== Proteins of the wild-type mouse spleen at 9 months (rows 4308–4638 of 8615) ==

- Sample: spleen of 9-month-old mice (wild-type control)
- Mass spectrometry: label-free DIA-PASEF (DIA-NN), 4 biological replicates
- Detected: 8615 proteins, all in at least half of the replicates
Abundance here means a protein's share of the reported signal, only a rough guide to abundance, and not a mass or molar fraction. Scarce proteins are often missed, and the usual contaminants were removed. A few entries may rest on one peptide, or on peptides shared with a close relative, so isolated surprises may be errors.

- Fads2, Acyl-CoA 6-desaturase; 22 ppm
- Timm29, Mitochondrial import inner membrane translocase subunit Tim29; 22 ppm
- Ncdn, Neurochondrin; 22 ppm
- Mmab, Corrinoid adenosyltransferase MMAB; 22 ppm
- Mrrf, Ribosome-recycling factor, mitochondrial; 22 ppm
- Dlg2, Disks large homolog 2; 22 ppm
- Micall2, MICAL-like protein 2; 22 ppm
- Golm1, Golgi membrane protein 1; 22 ppm
- Fut8, Alpha-(1,6)-fucosyltransferase; 22 ppm
- Akr1c14, 3-alpha-hydroxysteroid dehydrogenase type 1; 22 ppm
- Helb, DNA helicase B; 22 ppm
- mKIAA1769, MKIAA1769 protein; 22 ppm, detected in 3 of 4
- Gimap5, GTPase IMAP family member 5; 22 ppm
- Thoc6, THO complex subunit 6 homolog; 22 ppm
- Mier1, Mesoderm induction early response protein 1; 22 ppm
- Abhd6, Monoacylglycerol lipase ABHD6; 22 ppm
- Anapc2, Anaphase-promoting complex subunit 2; 22 ppm
- Dcaf13, DDB1- and CUL4-associated factor 13; 22 ppm
- Rcor1, REST corepressor 1; 22 ppm
- Slain2, SLAIN motif-containing protein 2; 22 ppm
- Dip2c, Dip2c protein; 22 ppm
- Ostc, Oligosaccharyltransferase complex subunit OSTC; 22 ppm
- Vps52, Vacuolar protein sorting-associated protein 52 homolog; 22 ppm
- Wdfy3, WD repeat and FYVE domain-containing protein 3; 22 ppm
- Plod3, Multifunctional procollagen lysine hydroxylase and glycosyltransferase LH3; 22 ppm
- Csnk1g3, Casein kinase I isoform gamma-3; 22 ppm
- Lgals8, Galectin-8; 22 ppm
- Acta1, Actin, alpha skeletal muscle; 22 ppm, detected in 3 of 4
- Serpina3m, Serine protease inhibitor A3M; 22 ppm
- Tecpr1, Tectonin beta-propeller repeat-containing protein 1; 22 ppm
- Bcl11a, BCL11 transcription factor A; 22 ppm
- Rufy3, Protein RUFY3; 22 ppm
- Cog4, Conserved oligomeric Golgi complex subunit 4; 22 ppm
- Frmd8, FERM domain-containing protein 8; 22 ppm
- Mmrn2, Multimerin-2; 22 ppm
- Mug2, Murinoglobulin-2; 22 ppm
- Pop1, Processing of 1, ribonuclease P/MRP family, (S. cerevisiae); 22 ppm
- Nop10, H/ACA ribonucleoprotein complex subunit 3; 22 ppm
- Alpl, Alkaline phosphatase, tissue-nonspecific isozyme; 22 ppm
- Stim2, Stromal interaction molecule 2; 22 ppm
- App, Amyloid-beta precursor protein; 22 ppm
- Smarcd1, SWI/SNF-related matrix-associated actin-dependent regulator of chromatin subfamily D member 1; 22 ppm
- Noc2l, Nucleolar complex protein 2 homolog; 22 ppm
- Maip1, m-AAA protease-interacting protein 1, mitochondrial; 22 ppm
- Nsd3, Histone-lysine N-methyltransferase NSD3; 22 ppm
- Thyn1, Thymocyte nuclear protein 1; 22 ppm
- Ptpn7, Tyrosine-protein phosphatase non-receptor type 7; 22 ppm
- Mrpl16, Large ribosomal subunit protein uL16m; 22 ppm
- Mindy1, Ubiquitin carboxyl-terminal hydrolase MINDY-1; 22 ppm
- Grsf1, G-rich sequence factor 1; 22 ppm
- Lpcat1, Lysophosphatidylcholine acyltransferase 1; 22 ppm
- Nemf, Ribosome quality control complex subunit NEMF; 22 ppm
- Prune2, Protein prune homolog 2; 22 ppm, detected in 3 of 4
- Plgrkt, Plasminogen receptor (KT); 22 ppm
- Ipcef1, Interactor protein for cytohesin exchange factors 1; 22 ppm
- HC, MAb 110 heavy chain; 22 ppm
- Gucy1b2, guanylate cyclase; 22 ppm
- Vps53, Vacuolar protein sorting-associated protein 53 homolog; 22 ppm
- Wdr75, WD repeat-containing protein 75; 22 ppm
- Afg1l, AFG1-like ATPase; 22 ppm
- Rpf2, Ribosome production factor 2 homolog; 22 ppm
- Tbcc, Tubulin-specific chaperone C; 22 ppm
- Ugt1a7, UDP-glucuronosyltransferase 1A7; 22 ppm
- Abcc1, Multidrug resistance-associated protein 1; 22 ppm
- Samsn1, SAM domain-containing protein SAMSN-1; 22 ppm
- Atad2, ATPase family AAA domain-containing protein 2; 22 ppm
- Abcc4, ATP-binding cassette sub-family C member 4; 22 ppm
- Csnk1d, Casein kinase I isoform delta; 21 ppm
- Rbp4, Retinol-binding protein 4; 21 ppm
- Rfc5, Replication factor C subunit 5; 21 ppm
- Hax1, HCLS1-associated protein X-1; 21 ppm
- Mrpl1, Large ribosomal subunit protein uL1m; 21 ppm
- Stk39, STE20/SPS1-related proline-alanine-rich protein kinase; 21 ppm
- Ighv14-2, Immunoglobulin heavy variable 14-2; 21 ppm
- Tmed2, Transmembrane emp24 domain-containing protein 2; 21 ppm
- Tor1b, Torsin-1B; 21 ppm
- Tnpo2, Transportin-2; 21 ppm
- Card19, Caspase recruitment domain-containing protein 19; 21 ppm
- Ghitm, Growth hormone-inducible transmembrane protein; 21 ppm
- Selenoh, Selenoprotein H; 21 ppm
- Nelfcd, Negative elongation factor D; 21 ppm
- Pwp1, Periodic tryptophan protein 1 homolog; 21 ppm
- Ighg1, Ig gamma-1 chain C region secreted form; 21 ppm
- Mbl1, Mannose-binding protein A; 21 ppm
- Nedd9, Enhancer of filamentation 1; 21 ppm
- St3gal1, CMP-N-acetylneuraminate-beta-galactosamide-alpha-2,3-sialyltransferase 1; 21 ppm
- Ei24, Etoposide-induced protein 2.4; 21 ppm
- Bckdhb, 2-oxoisovalerate dehydrogenase subunit beta, mitochondrial; 21 ppm
- Cnst, Consortin; 21 ppm
- Slc25a42, Mitochondrial coenzyme A transporter SLC25A42; 21 ppm
- Ints10, Integrator complex subunit 10; 21 ppm
- Rala, Ras-related protein Ral-A; 21 ppm
- Itga7, Integrin alpha-7; 21 ppm
- Phldb2, Pleckstrin homology-like domain family B member 2; 21 ppm
- Ugt1a6b, UDP-glucuronosyltransferase; 21 ppm
- Ppic, Peptidyl-prolyl cis-trans isomerase C; 21 ppm
- Fam50a, Protein FAM50A; 21 ppm
- Enoph1, Enolase-phosphatase E1; 21 ppm
- Fzd1, Frizzled-1; 21 ppm
- Dnph1, 5-hydroxymethyl-dUMP N-hydrolase; 21 ppm
- Cc2d1a, Coiled-coil and C2 domain-containing protein 1A; 21 ppm
- Trim47, E3 ubiquitin-protein ligase TRIM47; 21 ppm
- Snrpc, U1 small nuclear ribonucleoprotein C; 21 ppm
- Mrps10, Small ribosomal subunit protein uS10m; 21 ppm
- Mrpl22, Large ribosomal subunit protein uL22m; 21 ppm
- Pitpnm1, Membrane-associated phosphatidylinositol transfer protein 1; 21 ppm
- Oxa1l, Mitochondrial inner membrane protein OXA1L; 21 ppm
- Tasor, Protein TASOR; 21 ppm
- Irag1, Inositol 1,4,5-triphosphate receptor associated 1; 21 ppm
- Stau1, Double-stranded RNA-binding protein Staufen homolog 1; 21 ppm
- Plin1, Perilipin-1; 21 ppm
- Cd247, T-cell surface glycoprotein CD3 zeta chain; 21 ppm
- Arb2a, Cotranscriptional regulator ARB2A; 21 ppm
- Timeless, Protein timeless homolog; 21 ppm
- Idua, Alpha-L-iduronidase; 21 ppm
- Vkorc1l1, Vitamin K epoxide reductase complex subunit 1-like protein 1; 21 ppm
- Kifc1, Kinesin-like protein KIFC1; 21 ppm
- H2-Q7, H-2 class I histocompatibility antigen, Q7 alpha chain; 21 ppm
- Cript, Cysteine-rich PDZ-binding protein; 21 ppm
- Derpc, Decreased expression in renal and prostate cancer protein; 21 ppm
- Slc25a35, Solute carrier family 25 member 35; 21 ppm
- Utp20, Small subunit processome component 20 homolog; 21 ppm
- Cetn2, Centrin-2; 21 ppm
- Map2k6, Dual specificity mitogen-activated protein kinase kinase 6; 21 ppm
- Nt5dc3, 5'-nucleotidase domain-containing protein 3; 21 ppm
- Utp6, U3 small nucleolar RNA-associated protein 6 homolog; 21 ppm
- Timm9, Mitochondrial import inner membrane translocase subunit Tim9; 21 ppm
- Ndrg3, Protein NDRG3; 21 ppm
- Scarb1, Scavenger receptor class B member 1; 21 ppm
- Irgq, Immunity-related GTPase family Q protein; 21 ppm
- Dguok, Deoxyguanosine kinase, mitochondrial; 21 ppm
- Cwc25, Pre-mRNA-splicing factor CWC25 homolog; 21 ppm
- Mrps2, Small ribosomal subunit protein uS2m; 21 ppm
- Prkca, Protein kinase C alpha type; 21 ppm
- Mrps35, Small ribosomal subunit protein mS35; 21 ppm
- Ptprm, Receptor-type tyrosine-protein phosphatase mu; 21 ppm
- Ndufaf3, NADH dehydrogenase [ubiquinone] 1 alpha subcomplex assembly factor 3; 21 ppm
- Tm9sf1, Transmembrane 9 superfamily member 1; 21 ppm
- Nub1, NEDD8 ultimate buster 1; 21 ppm
- Wdhd1, WD repeat and HMG-box DNA-binding protein 1; 21 ppm
- Pelo, Protein pelota homolog; 21 ppm
- Ralgapb, Ral GTPase-activating protein subunit beta; 21 ppm
- Psrc1, Proline/serine-rich coiled-coil protein 1; 21 ppm
- Ints7, Integrator complex subunit 7; 21 ppm
- Fundc2, FUN14 domain-containing protein 2; 21 ppm
- Trim12c, Tripartite motif-containing 12C; 21 ppm
- Ap1s3, AP-1 complex subunit sigma-3; 21 ppm
- Akr1c19, Aldo-keto reductase family 1, member C19; 21 ppm
- Fmr1, Fragile X messenger ribonucleoprotein 1; 21 ppm
- Tssc4, U5 small nuclear ribonucleoprotein TSSC4; 21 ppm
- Galc, Galactocerebrosidase; 21 ppm
- Zap70, Tyrosine-protein kinase ZAP-70; 21 ppm
- Rabgef1, Rab5 GDP/GTP exchange factor; 21 ppm
- Wdr89, WD repeat-containing protein 89; 21 ppm
- Ccdc90b, Coiled-coil domain-containing protein 90B, mitochondrial; 21 ppm
- Atp5if1, ATPase inhibitor, mitochondrial; 21 ppm
- Fars2, Phenylalanine--tRNA ligase, mitochondrial; 21 ppm
- Snta1, Alpha-1-syntrophin; 21 ppm
- Agfg2, Arf-GAP domain and FG repeat-containing protein 2; 21 ppm
- Nudcd3, NudC domain-containing protein 3; 21 ppm
- Atg4b, Cysteine protease ATG4B; 20 ppm
- Polr2e, DNA-directed RNA polymerases I, II, and III subunit RPABC1; 20 ppm
- Ncor2, Nuclear receptor corepressor 2; 20 ppm
- Usf2, Upstream stimulatory factor 2; 20 ppm
- Dclk1, Serine/threonine-protein kinase DCLK1; 20 ppm
- Camk2g, Calcium/calmodulin-dependent protein kinase type II subunit gamma; 20 ppm
- Sap130, Histone deacetylase complex subunit SAP130; 20 ppm
- Nhlrc3, NHL repeat-containing protein 3; 20 ppm
- Kctd12b, Potassium channel tetramerisation domain containing 12b; 20 ppm
- Stmn2, Stathmin-2; 20 ppm, detected in 2 of 4
- Dcakd, Dephospho-CoA kinase domain-containing protein; 20 ppm
- Alox5, Polyunsaturated fatty acid 5-lipoxygenase; 20 ppm
- Timm8b, Mitochondrial import inner membrane translocase subunit Tim8 B; 20 ppm
- Snx30, Sorting nexin-30; 20 ppm
- Fto, Alpha-ketoglutarate-dependent dioxygenase FTO; 20 ppm
- Znf622, Cytoplasmic 60S subunit biogenesis factor ZNF622; 20 ppm
- Golim4, Golgi integral membrane protein 4; 20 ppm
- Tmem63a, Mechanosensitive cation channel TMEM63A; 20 ppm
- Rngtt, mRNA-capping enzyme; 20 ppm
- Farp1, FERM, ARHGEF and pleckstrin domain-containing protein 1; 20 ppm
- Fabp7, Fatty acid-binding protein, brain; 20 ppm
- Rpl37a, Large ribosomal subunit protein eL43; 20 ppm
- Tuba8, Tubulin alpha-8 chain; 20 ppm
- Pfkfb2, 6-phosphofructo-2-kinase/fructose-2,6-bisphosphatase 2; 20 ppm
- Cpped1, Serine/threonine-protein phosphatase CPPED1; 20 ppm
- Mocos, Molybdenum cofactor sulfurase; 20 ppm
- Smad4, Mothers against decapentaplegic homolog 4; 20 ppm
- Gcc2, GRIP and coiled-coil domain-containing protein 2; 20 ppm
- Rrp1, Ribosomal RNA processing protein 1 homolog A; 20 ppm
- Phax, Phosphorylated adapter RNA export protein; 20 ppm
- LC, MAb 31C6 light chain; 20 ppm
- Actr1a, Alpha-centractin; 20 ppm
- Gckr, Glucokinase regulatory protein; 20 ppm
- Baiap2, BAR/IMD domain-containing adapter protein 2; 20 ppm
- Pam16, Mitochondrial import inner membrane translocase subunit TIM16; 20 ppm
- Tpx2, Targeting protein for Xklp2; 20 ppm
- Aamp, Angio-associated migratory cell protein; 20 ppm
- Pdcl, Phosducin-like protein; 20 ppm
- Wdr7, WD repeat-containing protein 7; 20 ppm
- Rwdd1, RWD domain-containing protein 1; 20 ppm
- Noc4l, Nucleolar complex protein 4 homolog; 20 ppm
- Gipc1, PDZ domain-containing protein GIPC1; 20 ppm
- Trim58, E3 ubiquitin-protein ligase TRIM58; 20 ppm
- Parg, Poly(ADP-ribose) glycohydrolase; 20 ppm
- Cetn3, Centrin-3; 20 ppm
- Ankhd1, Ankyrin repeat and KH domain containing 1; 20 ppm
- Dock4, Dedicator of cytokinesis protein 4; 20 ppm
- Urb1, Nucleolar pre-ribosomal-associated protein 1; 20 ppm
- Kat7, Histone acetyltransferase KAT7; 20 ppm
- Heatr5b, HEAT repeat-containing protein 5B; 20 ppm
- Vamp7, Vesicle-associated membrane protein 7; 20 ppm
- Dok2, Docking protein 2; 20 ppm
- L3hypdh, Trans-L-3-hydroxyproline dehydratase; 20 ppm
- Tmlhe, Trimethyllysine dioxygenase, mitochondrial; 20 ppm
- Pmvk, Phosphomevalonate kinase; 20 ppm
- Gucy1a2, Guanylate cyclase soluble subunit alpha-2; 20 ppm
- Hfe, Hereditary hemochromatosis protein homolog; 20 ppm
- Plcb2, 1-phosphatidylinositol 4,5-bisphosphate phosphodiesterase beta-2; 20 ppm
- Nob1, RNA-binding protein NOB1; 20 ppm
- Srbd1, S1 RNA-binding domain-containing protein 1; 20 ppm
- Sh3bgrl2, SH3 domain-binding glutamic acid-rich-like protein 2; 20 ppm
- Polr2c, DNA-directed RNA polymerase II subunit RPB3; 20 ppm
- Hycc1, Hyccin; 20 ppm
- Mrpl24, Large ribosomal subunit protein uL24m; 20 ppm
- Esam, Endothelial cell-selective adhesion molecule; 20 ppm
- Aida, Axin interactor, dorsalization-associated protein; 20 ppm
- gag-pol, Putative gag-pol protein; 20 ppm
- Crtc2, CREB-regulated transcription coactivator 2; 20 ppm
- Chd1, Chromodomain-helicase-DNA-binding protein 1; 20 ppm
- Sap30bp, SAP30-binding protein; 20 ppm
- Igkv8-28, Immunoglobulin kappa variable 8-28; 20 ppm
- Mrpl43, Large ribosomal subunit protein mL43; 20 ppm
- C8g, Complement component C8 gamma chain; 20 ppm
- Loxl1, Lysyl oxidase homolog 1; 20 ppm
- Abcc2, ATP-binding cassette sub-family C member 2; 20 ppm
- Mgmt, Methylated-DNA--protein-cysteine methyltransferase; 20 ppm
- Hectd4, HECT domain E3 ubiquitin protein ligase 4; 20 ppm
- Mbd1, Methyl-CpG-binding domain protein 1; 20 ppm
- Cebpz, CCAAT/enhancer-binding protein zeta; 20 ppm
- Tatdn1, Deoxyribonuclease TATDN1; 20 ppm
- Tmem160, Transmembrane protein 160; 20 ppm
- Bptf, Bromodomain PHD finger transcription factor; 20 ppm
- Rab3il1, Guanine nucleotide exchange factor for Rab-3A; 20 ppm
- Fkbp10, Peptidyl-prolyl cis-trans isomerase FKBP10; 19 ppm
- Homer3, Homer protein homolog 3; 19 ppm
- Prnp, Major prion protein; 19 ppm
- Armc1, Armadillo repeat-containing protein 1; 19 ppm
- Mvk, Mevalonate kinase; 19 ppm
- Anapc5, Anaphase-promoting complex subunit 5; 19 ppm
- Kdsr, 3-ketodihydrosphingosine reductase; 19 ppm
- Ca5a, Carbonic anhydrase 5A, mitochondrial; 19 ppm, detected in 2 of 4
- Epn2, Epsin-2; 19 ppm
- Trappc4, Trafficking protein particle complex subunit 4; 19 ppm
- Celsr3, Cadherin EGF LAG seven-pass G-type receptor 3; 19 ppm
- Atg2b, Autophagy-related protein 2 homolog B; 19 ppm
- Hpse, Heparanase; 19 ppm
- Nat8f2, N-acetyltransferase family 8 member 2; 19 ppm, detected in 3 of 4
- Rps6kb1, Ribosomal protein S6 kinase beta-1; 19 ppm
- Ilvbl, 2-hydroxyacyl-CoA lyase 2; 19 ppm
- Nat8, N-acetyltransferase 8; 19 ppm, detected in 3 of 4
- Sync, Syncoilin; 19 ppm
- Brd7, Bromodomain-containing protein 7; 19 ppm
- Scamp2, Secretory carrier-associated membrane protein 2; 19 ppm
- Ppm1h, Protein phosphatase 1H; 19 ppm
- P2rx7, P2X purinoceptor 7; 19 ppm
- Adck1, AarF domain-containing protein kinase 1; 19 ppm
- Tfr2, Transferrin receptor protein 2; 19 ppm
- Ear1, Eosinophil cationic protein 1; 19 ppm
- Nlrc4, NLR family CARD domain-containing protein 4; 19 ppm
- Rwdd4, RWD domain-containing protein 4; 19 ppm
- Rbm26, RNA-binding protein 26; 19 ppm
- Msto1, Protein misato homolog 1; 19 ppm
- Cpn1, Carboxypeptidase N catalytic chain; 19 ppm
- Gsk3a, Glycogen synthase kinase-3 alpha; 19 ppm
- Gga2, ADP-ribosylation factor-binding protein GGA2; 19 ppm
- Cd19, B-lymphocyte antigen CD19; 19 ppm
- Sptlc2, Serine palmitoyltransferase 2; 19 ppm
- Agt, Angiotensinogen; 19 ppm
- Pgpep1, Pyroglutamyl-peptidase 1; 19 ppm
- Lrch4, Leucine-rich repeat and calponin homology domain-containing protein 4; 19 ppm
- Pycr1, Pyrroline-5-carboxylate reductase 1, mitochondrial; 19 ppm
- Gamt, Guanidinoacetate N-methyltransferase; 19 ppm
- Orc2, Origin recognition complex subunit 2; 19 ppm
- Fcho1, F-BAR domain only protein 1; 19 ppm
- 1810009A15Rik, Uncharacterized protein; 19 ppm
- Bloc1s3, Biogenesis of lysosome-related organelles complex 1 subunit 3; 19 ppm
- Decr2, Peroxisomal 2,4-dienoyl-CoA reductase [(3E)-enoyl-CoA-producing]; 19 ppm
- Igkv4-70, Anti-MOG Z12 variable light chain; 19 ppm
- Plcb4, 1-phosphatidylinositol 4,5-bisphosphate phosphodiesterase; 19 ppm
- Gtf2e1, General transcription factor IIE subunit 1; 19 ppm
- Rif1, Telomere-associated protein RIF1; 19 ppm
- Zmat2, Zinc finger matrin-type protein 2; 19 ppm
- Ndufb7, NADH dehydrogenase [ubiquinone] 1 beta subcomplex subunit 7; 19 ppm
- Znf318, Zinc finger protein 318; 19 ppm
- Vmp1, Vacuole membrane protein 1; 19 ppm
- Sike1, Suppressor of IKBKE 1; 19 ppm
- Rfc3, Replication factor C subunit 3; 19 ppm
- Rasa4, Ras GTPase-activating protein 4; 19 ppm
- Akap6, A-kinase anchor protein 6; 19 ppm
- Entpd2, Ectonucleoside triphosphate diphosphohydrolase 2; 19 ppm
- Gcc1, GRIP and coiled-coil domain-containing protein 1; 19 ppm
- Capn5, Calpain-5; 19 ppm
- Fdx1, Adrenodoxin, mitochondrial; 19 ppm
- Pdzd8, PDZ domain-containing protein 8; 19 ppm
- Lyrm4, LYR motif-containing protein 4; 19 ppm
- Exosc2, Exosome complex component RRP4; 19 ppm
- Sgce, Epsilon-sarcoglycan; 19 ppm
- Sfxn2, Sideroflexin-2; 19 ppm
- Cav2, Caveolin-2; 19 ppm
- Dab2, Disabled homolog 2; 19 ppm
- C9, Complement component C9; 19 ppm
- Tmem205, Transmembrane protein 205; 19 ppm
- Itpkb, Kinase; 19 ppm
- Toe1, Target of EGR1 protein 1; 19 ppm
- Aars2, Alanine--tRNA ligase, mitochondrial; 19 ppm
- Trpc4, Short transient receptor potential channel 4; 19 ppm, detected in 3 of 4
- Tep1, Telomerase protein component 1; 19 ppm
- Pram1, PML-RARA-regulated adapter molecule 1; 19 ppm
- Vps8, Vacuolar protein sorting-associated protein 8 homolog; 19 ppm
- Lmod1, Leiomodin-1; 18 ppm
- Arhgap35, Rho GTPase-activating protein 35; 18 ppm
- Aifm2, Ferroptosis suppressor protein 1; 18 ppm
- Cplx2, Complexin-2; 18 ppm
- Ube2a, Ubiquitin-conjugating enzyme E2 A; 18 ppm
- rp9, Retinitis pigmentosa 9 protein homolog; 18 ppm
- Purb, Transcriptional regulator protein Pur-beta; 18 ppm
- Cdh13, Cadherin-13; 18 ppm
- Hdhd3, Haloacid dehalogenase-like hydrolase domain-containing protein 3; 18 ppm
- Keap1, Kelch-like ECH-associated protein 1; 18 ppm
- E2f4, Transcription factor E2F4; 18 ppm
- Tor1a, Torsin-1A; 18 ppm